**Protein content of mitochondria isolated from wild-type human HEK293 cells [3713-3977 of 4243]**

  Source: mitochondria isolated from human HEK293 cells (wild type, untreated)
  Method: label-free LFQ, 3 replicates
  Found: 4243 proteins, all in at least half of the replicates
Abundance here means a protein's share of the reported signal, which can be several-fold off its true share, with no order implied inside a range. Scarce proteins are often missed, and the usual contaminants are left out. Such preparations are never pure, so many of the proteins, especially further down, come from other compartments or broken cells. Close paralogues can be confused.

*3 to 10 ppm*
ABCC10 (ATP-binding cassette sub-family C member 10): annotated in: cell membrane and basolateral cell membrane; ABCC5 (ATP-binding cassette sub-family C member 5): annotated in: basolateral cell membrane and Golgi; ABHD6 (Monoacylglycerol lipase ABHD6): annotated in: late endosome membrane and lysosome; ADCY6 (Adenylate cyclase type 6): annotated in: cell membrane and cell projection; ADK (Adenosine kinase): annotated in: nucleus and cytoplasm; ADRM1 (Proteasomal ubiquitin receptor ADRM1): annotated in: cytoplasm and nucleus; AGO2/AGO3 (Protein argonaute-2): annotated in: cytoplasm and p-body; AK1 (Adenylate kinase isoenzyme 1): annotated in: cytoplasm; ALG12 (Dol-P-Man:Man(7)GlcNAc(2)-PP-Dol alpha-1,6-mannosyltransferase): annotated in: endoplasmic reticulum; AMOTL1 (Angiomotin-like protein 1): annotated in: cell junction and tight junction; ANAPC1 (Anaphase-promoting complex subunit 1); AQR (RNA helicase aquarius): annotated in: nucleus and nucleoplasm; ARHGAP12 (Rho GTPase-activating protein 12); ARHGAP22 (Rho GTPase-activating protein 22): annotated in: cytoplasm and nucleus; ARL6 (ADP-ribosylation factor-like protein 6): annotated in: cell projection and cilium membrane; ARMC6 (Armadillo repeat-containing protein 6).
ATAD2 (ATPase family AAA domain-containing protein 2): annotated in: nucleus; ATF6 (Cyclic AMP-dependent transcription factor ATF-6 alpha): annotated in: endoplasmic reticulum and Golgi; ATP11A (Phospholipid-transporting ATPase IH): annotated in: cell membrane and early endosome; ATP11B (Phospholipid-transporting ATPase IF): annotated in: recycling endosome membrane and early endosome; B3GALNT2 (UDP-GalNAc:beta-1,3-N-acetylgalactosaminyltransferase 2): annotated in: Golgi and endoplasmic reticulum; BCAT1 (Branched-chain-amino-acid aminotransferase, cytosolic): annotated in: cytoplasm; BIRC5 (Baculoviral IAP repeat-containing protein 5): annotated in: cytoplasm and nucleus; BMI1 (Polycomb complex protein BMI-1): annotated in: nucleus and cytoplasm; BNIP3 (BCL2/adenovirus E1B 19 kDa protein-interacting protein 3): annotated in: mitochondrion; BPTF (Nucleosome-remodeling factor subunit BPTF): annotated in: cytoplasm and nucleus; BRD1 (Bromodomain-containing protein 1): annotated in: nucleus and chromosome; BROX (BRO1 domain-containing protein BROX): annotated in: nucleus; C1orf21 (Uncharacterized protein C1orf21); CACHD1 (VWFA and cache domain-containing protein 1): annotated in: membrane; CARD19 (Caspase recruitment domain-containing protein 19): annotated in: nucleus and endoplasmic reticulum; CCDC12 (Coiled-coil domain-containing protein 12).
CCDC8 (Coiled-coil domain-containing protein 8): annotated in: cytoplasm and cytoskeleton; CDC16 (Cell division cycle protein 16 homolog): annotated in: cytoplasm and cytoskeleton; CDC42SE2 (CDC42 small effector protein 2): annotated in: cytoplasm and cytoskeleton; CDK5RAP2 (CDK5 regulatory subunit-associated protein 2): annotated in: cytoplasm and cytoskeleton; CEBPZ (CCAAT/enhancer-binding protein zeta): annotated in: nucleus; CELF2 (CUGBP Elav-like family member 2): annotated in: nucleus and cytoplasm; CEP128 (Centrosomal protein of 128 kDa): annotated in: cytoplasm and cytoskeleton; CEP135 (Centrosomal protein of 135 kDa): annotated in: cytoplasm and cytoskeleton; CEP192 (Centrosomal protein of 192 kDa): annotated in: cytoplasm and cytoskeleton; CEPT1 (Choline/ethanolaminephosphotransferase 1): annotated in: endoplasmic reticulum and nucleus; CFAP20 (Cilia- and flagella-associated protein 20): annotated in: nucleus and cytoplasm; CHMP7 (Charged multivesicular body protein 7): annotated in: cytoplasm and nucleus; CHPT1 (Cholinephosphotransferase 1): annotated in: Golgi; CHUK (Inhibitor of nuclear factor kappa-B kinase subunit alpha): annotated in: cytoplasm and nucleus; CIAO2B (Cytosolic iron-sulfur assembly component 2B): annotated in: nucleus and cytoplasm; CIBAR1 (CBY1-interacting BAR domain-containing protein 1): annotated in: cytoplasm and cytoskeleton.
CNOT11 (CCR4-NOT transcription complex subunit 11): annotated in: cytoplasm and nucleus; COIL (Coilin): annotated in: nucleus and cajal body; COL4A1/COL4A5 (Collagen alpha-1(IV) chain): annotated in: secreted and extracellular space; CORO7 (Coronin-7): annotated in: Golgi and cytoplasmic vesicle; COTL1 (Coactosin-like protein): annotated in: cytoplasm and cytoskeleton; COX10 (Protoheme IX farnesyltransferase, mitochondrial): annotated in: mitochondrion; CPE (Carboxypeptidase E): annotated in: cytoplasmic vesicle and secretory vesicle; CPSF1 (Cleavage and polyadenylation specificity factor subunit 1): annotated in: nucleus and nucleoplasm; CPSF7 (Cleavage and polyadenylation specificity factor subunit 7): annotated in: nucleus and cytoplasm; CPT1A (Carnitine O-palmitoyltransferase 1, liver isoform): annotated in: mitochondrion; CRNKL1 (Crooked neck-like protein 1): annotated in: nucleus; CTBS (Di-N-acetylchitobiase): annotated in: lysosome; CTDSPL (CTD small phosphatase-like protein): annotated in: nucleus; CTSV (Cathepsin L2): annotated in: lysosome; CYB561D2 (Transmembrane reductase CYB561D2): annotated in: endoplasmic reticulum and cytoplasmic vesicle membrane; CZIB (CXXC motif containing zinc binding protein).
DDX54 (ATP-dependent RNA helicase DDX54): annotated in: nucleus and nucleolus; DDX56 (Probable ATP-dependent RNA helicase DDX56): annotated in: nucleus and nucleolus; DENR (Density-regulated protein): annotated in: cytoplasm; DHDDS (Dehydrodolichyl diphosphate synthase complex subunit DHDDS): annotated in: endoplasmic reticulum; DNAJC13 (DnaJ homolog subfamily C member 13): annotated in: early endosome and early endosome membrane; DNAJC30 (DnaJ homolog subfamily C member 30, mitochondrial): annotated in: mitochondrion; DOCK1 (Dedicator of cytokinesis protein 1): annotated in: cytoplasm and membrane; DTD1 (D-aminoacyl-tRNA deacylase 1): annotated in: nucleus and cytoplasm; DUS2 (tRNA-dihydrouridine(20) synthase [NAD(P)+]-like): annotated in: cytoplasm and endoplasmic reticulum; EFR3A (Protein EFR3 homolog A): annotated in: cell membrane and cytoplasm; EIF2B3 (Translation initiation factor eIF2B subunit gamma): annotated in: cytoplasm and cytosol; ELOVL1 (Very long chain fatty acid elongase 1): annotated in: endoplasmic reticulum; EPHA4 (Ephrin type-A receptor 4): annotated in: cell membrane and cell projection; EPHX4 (Epoxide hydrolase 4): annotated in: membrane; EPS15 (Epidermal growth factor receptor substrate 15): annotated in: cytoplasm and cell membrane; ERCC6L (DNA excision repair protein ERCC-6-like): annotated in: chromosome and centromere.
EXOSC5 (Exosome complex component RRP46): annotated in: nucleus and nucleolus; EXTL2 (Exostosin-like 2): annotated in: endoplasmic reticulum and secreted; EZH2 (Histone-lysine N-methyltransferase EZH2): annotated in: nucleus; FAM111B (Serine protease FAM111B); FAM171A1 (Protein FAM171A1): annotated in: cell membrane; FAM91A1 (Protein FAM91A1): annotated in: Golgi and cytoplasmic vesicle; FBXW11 (F-box/WD repeat-containing protein 11): annotated in: cytoplasm and nucleus; FNDC3B (Fibronectin type III domain-containing protein 3B): annotated in: membrane; FOXC1 (Forkhead box protein C1): annotated in: nucleus; GABPA (GA-binding protein alpha chain): annotated in: nucleus; GET1 (Guided entry of tail-anchored proteins factor 1): annotated in: endoplasmic reticulum; GINM1 (Glycoprotein integral membrane protein 1): annotated in: membrane; GLMN (Glomulin); GLUL (Glutamine synthetase): annotated in: cytoplasm and cytosol; GOLGA2 (Golgin subfamily A member 2): annotated in: Golgi and endoplasmic reticulum; GORASP2 (Golgi reassembly-stacking protein 2): annotated in: Golgi and endoplasmic reticulum.
GPKOW (G-patch domain and KOW motifs-containing protein): annotated in: nucleus; GPRC5C (G-protein coupled receptor family C group 5 member C): annotated in: cell membrane and cytoplasmic vesicle membrane; GTF2H2/GTF2H2C (General transcription factor IIH subunit 2): annotated in: nucleus; GUCY1B1 (Guanylate cyclase soluble subunit beta-1): annotated in: cytoplasm; H6PD (GDH/6PGL endoplasmic bifunctional protein): annotated in: endoplasmic reticulum; HAUS1 (HAUS augmin-like complex subunit 1): annotated in: cytoplasm and cytoskeleton; HAUS3 (HAUS augmin-like complex subunit 3): annotated in: cytoplasm and cytoskeleton; HAUS7 (HAUS augmin-like complex subunit 7): annotated in: cytoplasm and cytoskeleton; HPCAL1 (Hippocalcin-like protein 1): annotated in: membrane; IMP3 (U3 small nucleolar ribonucleoprotein protein IMP3): annotated in: nucleus and nucleolus; IMPDH1 (Inosine-5'-monophosphate dehydrogenase 1): annotated in: cytoplasm and nucleus; IRF2BP1 (Interferon regulatory factor 2-binding protein 1): annotated in: nucleus; ITGA7 (Integrin alpha-7): annotated in: membrane; ITGA8 (Integrin alpha-8): annotated in: membrane and cell membrane; KEAP1 (Kelch-like ECH-associated protein 1): annotated in: cytoplasm and nucleus; KTI12 (Protein KTI12 homolog).
KXD1 (KxDL motif-containing protein 1): annotated in: lysosome; LAMA5 (Laminin subunit alpha-5): annotated in: secreted and extracellular space; LDAH (Lipid droplet-associated hydrolase): annotated in: lipid droplet and endoplasmic reticulum; LIFR (Leukemia inhibitory factor receptor): annotated in: cell membrane and secreted; LMTK2 (Serine/threonine-protein kinase LMTK2): annotated in: membrane; LSM7 (U6 snRNA-associated Sm-like protein LSm7): annotated in: nucleus; LTN1 (E3 ubiquitin-protein ligase listerin): annotated in: cytoplasm and cytosol; MAP7D1 (MAP7 domain-containing protein 1): annotated in: cytoplasm and cytoskeleton; MBTPS1 (Membrane-bound transcription factor site-1 protease): annotated in: endoplasmic reticulum and Golgi; MCMBP (Mini-chromosome maintenance complex-binding protein): annotated in: nucleus; MEGF8 (Multiple epidermal growth factor-like domains protein 8): annotated in: membrane; METTL13 (eEF1A lysine and N-terminal methyltransferase): annotated in: cytoplasm and nucleus; METTL8 (tRNA N(3)-cytidine methyltransferase METTL8, mitochondrial): annotated in: mitochondrion; MFAP1 (Microfibrillar-associated protein 1): annotated in: nucleus; MFSD5 (Molybdate-anion transporter): annotated in: cell membrane; MLF2 (Myeloid leukemia factor 2): annotated in: cytoplasm and nucleus.
MMAA (Methylmalonic aciduria type A protein, mitochondrial): annotated in: mitochondrion and cytoplasm; MMS19 (MMS19 nucleotide excision repair protein homolog): annotated in: nucleus and cytoplasm; MMTAG2 (Multiple myeloma tumor-associated protein 2); MON2 (Protein MON2 homolog): annotated in: early endosome membrane; MPG (DNA-3-methyladenine glycosylase): annotated in: cytoplasm and mitochondrion; MSRA (Mitochondrial peptide methionine sulfoxide reductase): annotated in: mitochondrion and cytoplasm; MTHFD2L (Bifunctional methylenetetrahydrofolate dehydrogenase/cyclohydrolase 2, mitochondrial): annotated in: mitochondrion; MYADM (Myeloid-associated differentiation marker): annotated in: membrane; NANS (N-acetylneuraminate-9-phosphate synthase); NCAPG2 (Condensin-2 complex subunit G2): annotated in: nucleus; NDST1 (Bifunctional heparan sulfate N-deacetylase/N-sulfotransferase 1): annotated in: Golgi; NECTIN1 (Nectin-1): annotated in: cell membrane and cell junction; NEK7 (Serine/threonine-protein kinase Nek7): annotated in: nucleus and cytoplasm; NF1 (Neurofibromin): annotated in: nucleus and nucleolus; NIPBL (Nipped-B-like protein): annotated in: nucleus and chromosome; NMES1 (Normal mucosa of esophagus-specific gene 1 protein): annotated in: nucleus.
NOC3L (Nucleolar complex protein 3 homolog): annotated in: nucleus and nucleolus; NOTCH1 (Neurogenic locus notch homolog protein 1): annotated in: cell membrane and late endosome membrane; NPM3 (Nucleoplasmin-3): annotated in: nucleus and nucleolus; NR2F2/NR2F1 (COUP transcription factor 2): annotated in: nucleus; NSD2 (Histone-lysine N-methyltransferase NSD2): annotated in: nucleus and chromosome; NVL (Nuclear valosin-containing protein-like): annotated in: nucleus and nucleoplasm; OSBPL3 (Oxysterol-binding protein-related protein 3): annotated in: endoplasmic reticulum and cytoplasm; PCID2 (PCI domain-containing protein 2): annotated in: cytoplasm and nucleus; PDCD2L (Programmed cell death protein 2-like); PDXDC1 (Pyridoxal-dependent decarboxylase domain-containing protein 1); PDXP (Chronophin): annotated in: cytoplasm and cytosol; PEDS1 (Plasmanylethanolamine desaturase 1): annotated in: endoplasmic reticulum; PEX12 (Peroxisome assembly protein 12): annotated in: peroxisome; PEX19 (Peroxisomal biogenesis factor 19): annotated in: cytoplasm and peroxisome; PGAP4 (GPI-N-acetylgalactosamine transferase PGAP4): annotated in: Golgi; PIK3CA (Phosphatidylinositol 4,5-bisphosphate 3-kinase catalytic subunit alpha isoform).
PIK3CB (Phosphatidylinositol 4,5-bisphosphate 3-kinase catalytic subunit beta isoform): annotated in: cytoplasm and nucleus; PIK3R4 (Phosphoinositide 3-kinase regulatory subunit 4): annotated in: late endosome and cytoplasmic vesicle; PITHD1 (PITH domain-containing protein 1): annotated in: cytoplasm; PLEKHA3 (Pleckstrin homology domain-containing family A member 3): annotated in: Golgi; PNKD (Probable thioesterase PNKD): annotated in: cell membrane and mitochondrion; PNKP (Bifunctional polynucleotide phosphatase/kinase): annotated in: nucleus and chromosome; POLR2H (DNA-directed RNA polymerases I, II, and III subunit RPABC3): annotated in: nucleus and nucleolus; PPP2R5C (Serine/threonine-protein phosphatase 2A 56 kDa regulatory subunit gamma isoform): annotated in: nucleus and chromosome; PPP6C (Serine/threonine-protein phosphatase 6 catalytic subunit): annotated in: mitochondrion and cytoplasm; PRMT3 (Protein arginine N-methyltransferase 3): annotated in: cytoplasm and cytosol; PRPF4 (U4/U6 small nuclear ribonucleoprotein Prp4): annotated in: nucleus; PSME3 (Proteasome activator complex subunit 3): annotated in: nucleus and cytoplasm; PTPN2 (Tyrosine-protein phosphatase non-receptor type 2): annotated in: endoplasmic reticulum and nucleus; RAB29 (Ras-related protein Rab-7L1): annotated in: cell membrane and cytoplasm; RAB36 (Ras-related protein Rab-36): annotated in: Golgi; RAB6B (Ras-related protein Rab-6B): annotated in: Golgi and endoplasmic reticulum.
RANBP6 (Ran-binding protein 6): annotated in: cytoplasm and nucleus; RAPH1 (Ras-associated and pleckstrin homology domains-containing protein 1): annotated in: cell membrane and cell projection; RBBP9 (Serine hydrolase RBBP9); RND3 (Rho-related GTP-binding protein RhoE): annotated in: Golgi; RNF128 (E3 ubiquitin-protein ligase RNF128): annotated in: cytoplasm and endomembrane system; RNF20 (E3 ubiquitin-protein ligase BRE1A): annotated in: nucleus; RRP15 (RRP15-like protein); RSL24D1 (Probable ribosome biogenesis protein RLP24): annotated in: nucleus and nucleolus; SAPCD2 (Suppressor APC domain-containing protein 2): annotated in: cytoplasm and nucleus; SATB1 (DNA-binding protein SATB1): annotated in: nucleus and pml body; SCAF4 (SR-related and CTD-associated factor 4): annotated in: nucleus; SCYL1 (N-terminal kinase-like protein): annotated in: cytoplasm and cytoskeleton; SELENOI (Ethanolaminephosphotransferase 1): annotated in: endoplasmic reticulum; SELENON (Selenoprotein N): annotated in: endoplasmic reticulum; SEPTIN3 (Neuronal-specific septin-3): annotated in: cytoplasm and cytoskeleton; SHCBP1 (SHC SH2 domain-binding protein 1): annotated in: midbody and cytoplasm.
SIN3A (Paired amphipathic helix protein Sin3a): annotated in: nucleus and nucleolus; SIRPA/SIRPB1 (Tyrosine-protein phosphatase non-receptor type substrate 1): annotated in: membrane; SLC19A2 (Thiamine transporter 1): annotated in: cell membrane; SLC23A2 (Solute carrier family 23 member 2): annotated in: cell membrane; SLC35F2 (Solute carrier family 35 member F2): annotated in: membrane; SLC4A4 (Electrogenic sodium bicarbonate cotransporter 1): annotated in: basolateral cell membrane and cell membrane; SLFN11 (Schlafen family member 11): annotated in: nucleus and chromosome; SMAP2 (Stromal membrane-associated protein 2): annotated in: cytoplasm; SNX4 (Sorting nexin-4): annotated in: early endosome membrane; SPEN (Msx2-interacting protein): annotated in: nucleus; STAMBP (STAM-binding protein): annotated in: nucleus and membrane; STING1 (Stimulator of interferon genes protein): annotated in: endoplasmic reticulum and cytoplasm; STK10 (Serine/threonine-protein kinase 10): annotated in: cell membrane; STX10 (Syntaxin-10): annotated in: Golgi; STXBP4 (Syntaxin-binding protein 4): annotated in: cytoplasm; SUPT6H (Transcription elongation factor SPT6): annotated in: nucleus.
SVIL (Supervillin): annotated in: cell membrane and cytoplasm; SYMPK (Symplekin): annotated in: cytoplasm and cytoskeleton; TAB1 (TGF-beta-activated kinase 1 and MAP3K7-binding protein 1): annotated in: cytoplasm and cytosol; TAX1BP3 (Tax1-binding protein 3): annotated in: cytoplasm and nucleus; TERF2 (Telomeric repeat-binding factor 2): annotated in: nucleus and chromosome; TEX10 (Testis-expressed protein 10): annotated in: nucleus and nucleoplasm; THOP1 (Thimet oligopeptidase): annotated in: cytoplasm; TIMP3 (Metalloproteinase inhibitor 3): annotated in: secreted and extracellular space; TMEM120B (Transmembrane protein 120B): annotated in: nucleus; TMEM237 (Transmembrane protein 237): annotated in: membrane and cell projection; TMEM263 (Transmembrane protein 263): annotated in: membrane; TMEM94 (Transmembrane protein 94): annotated in: endoplasmic reticulum; TMUB2 (Transmembrane and ubiquitin-like domain-containing protein 2): annotated in: membrane; TPM1 (Tropomyosin alpha-1 chain): annotated in: cytoplasm and cytoskeleton; TRAF2 (TNF receptor-associated factor 2): annotated in: cytoplasm; TRAFD1 (TRAF-type zinc finger domain-containing protein 1).
TRAPPC3 (Trafficking protein particle complex subunit 3): annotated in: Golgi and endoplasmic reticulum; TRMT2B (tRNA (uracil-5-)-methyltransferase homolog B): annotated in: mitochondrion; TRRAP (Transformation/transcription domain-associated protein): annotated in: nucleus; TSPAN15 (Tetraspanin-15): annotated in: cell membrane and late endosome membrane; TYRO3 (Tyrosine-protein kinase receptor TYRO3): annotated in: cell membrane; UBE2C (Ubiquitin-conjugating enzyme E2 C); UBL5 (Ubiquitin-like protein 5): annotated in: cytoplasm and nucleus; UBLCP1 (Ubiquitin-like domain-containing CTD phosphatase 1): annotated in: nucleus; UCHL3 (Ubiquitin carboxyl-terminal hydrolase isozyme L3): annotated in: cytoplasm; UGCG (Ceramide glucosyltransferase): annotated in: Golgi; USP19 (Ubiquitin carboxyl-terminal hydrolase 19): annotated in: endoplasmic reticulum; USP22 (Ubiquitin carboxyl-terminal hydrolase 22): annotated in: nucleus and cytoplasm; USP5 (Ubiquitin carboxyl-terminal hydrolase 5): annotated in: cytoplasm and stress granule; UTP11 (Probable U3 small nucleolar RNA-associated protein 11): annotated in: nucleus and nucleolus; UTP15 (U3 small nucleolar RNA-associated protein 15 homolog): annotated in: nucleus and nucleolus; VAC14 (Protein VAC14 homolog): annotated in: endosome membrane and microsome membrane.
VIPAS39 (Spermatogenesis-defective protein 39 homolog): annotated in: cytoplasm and cytoplasmic vesicle; VPS36 (Vacuolar protein-sorting-associated protein 36): annotated in: cytoplasm and endosome; VRK3 (Serine/threonine-protein kinase VRK3): annotated in: nucleus and cytoplasm; VTA1 (Vacuolar protein sorting-associated protein VTA1 homolog): annotated in: cytoplasm and endosome membrane; WAPL (Wings apart-like protein homolog): annotated in: nucleus and chromosome; WDR75 (WD repeat-containing protein 75): annotated in: nucleus and nucleolus; WWOX (WW domain-containing oxidoreductase): annotated in: cytoplasm and nucleus; WWP2 (NEDD4-like E3 ubiquitin-protein ligase WWP2): annotated in: nucleus; YIF1A (Protein YIF1A): annotated in: endoplasmic reticulum and Golgi; YIPF3 (Protein YIPF3): annotated in: cell membrane and cytoplasm; ZNF598 (E3 ubiquitin-protein ligase ZNF598): annotated in: cytoplasm and cytosol; ZNF638 (Zinc finger protein 638): annotated in: nucleus; ZNRF2 (E3 ubiquitin-protein ligase ZNRF2): annotated in: endosome membrane and lysosome.

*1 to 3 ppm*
CDK12 (Cyclin-dependent kinase 12): annotated in: nucleus; CUL4A (Cullin-4A); EIPR1 (EARP and GARP complex-interacting protein 1): annotated in: Golgi; FAM171A2 (Protein FAM171A2): annotated in: membrane; ITGA3 (Integrin alpha-3): annotated in: cell membrane and cell projection; LAS1L (Ribosomal biogenesis protein LAS1L): annotated in: nucleus and nucleolus; PALLD (Palladin): annotated in: cytoplasm and cytoskeleton; PDLIM3 (PDZ and LIM domain protein 3): annotated in: cytoplasm and myofibril; PSMD10 (26S proteasome non-ATPase regulatory subunit 10): annotated in: cytoplasm and nucleus.
SLC2A3/SLC2A14 (Solute carrier family 2, facilitated glucose transporter member 3): annotated in: cell membrane and perikaryon; UBR4 (E3 ubiquitin-protein ligase UBR4): annotated in: cytoplasm and cytoskeleton; VPS39 (Vam6/Vps39-like protein): annotated in: cytoplasm and lysosome.